NUDT14 – Isoform of F6XBX0, Nudix hydrolase 14, Equus caballus

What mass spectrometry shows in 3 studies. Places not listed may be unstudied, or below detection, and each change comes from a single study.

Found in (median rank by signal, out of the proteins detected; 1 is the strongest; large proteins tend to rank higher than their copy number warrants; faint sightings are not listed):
• left atrium [no. 1400 of 3100 (3 studies, 1300 to 3000)]
• left ventricle [no. 2100 of 3600 (2 studies, 1200 to 3000)]
• right atrium [no. 2300 of 3900 (2 studies, 1300 to 3300)]